**GGA3, Uncharacterized protein in Gallus gallus [F1NRR5]**

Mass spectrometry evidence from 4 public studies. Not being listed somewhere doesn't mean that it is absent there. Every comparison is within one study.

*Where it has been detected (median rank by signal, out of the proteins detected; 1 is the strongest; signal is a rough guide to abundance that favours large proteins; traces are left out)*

- brain  rank 2600 of 6300 (1 study)
- bursa of Fabricius (Gallus gallus with Reticuloendotheliosis virus)  rank 2700 of 5600 (1 study)
- DT40 cells  rank 3400 of 6100 (1 study)

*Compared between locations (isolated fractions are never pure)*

- migrasomes (trypsin) vs cell body, in Gallus gallus embryo cells: 1.4-fold higher (n=2)